Transmembrane emp24 domain-containing protein p24delta3 (At1g09580) in Arabidopsis thaliana

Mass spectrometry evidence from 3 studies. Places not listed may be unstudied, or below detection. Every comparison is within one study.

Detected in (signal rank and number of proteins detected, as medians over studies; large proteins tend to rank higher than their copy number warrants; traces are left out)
mature pollen — no. 1700 of 3700 (1 study)
seed — no. 3600 of 7800 (1 study)

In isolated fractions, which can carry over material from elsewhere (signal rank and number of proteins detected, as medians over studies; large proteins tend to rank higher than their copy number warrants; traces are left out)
seed, monosomes — no. 900 of 6300 (1 study)
seed, polysomes — no. 1800 of 6400 (1 study)

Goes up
seeds of Arabidopsis thaliana accession Cvi-0 vs seeds of Arabidopsis thaliana accession Col-0 | Cvi-0 vs Col-0, imbibed seeds, monosomal fraction | 5.8-fold (n=3)

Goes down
seeds of Arabidopsis thaliana accession Col-0 | imbibed (48 h) vs after-ripened seeds, monosomal fraction | 14-fold (n=3)
seeds of Arabidopsis thaliana accession Cvi-0 | imbibed (48 h) vs after-ripened seeds, monosomal fraction | 2.1-fold (n=3)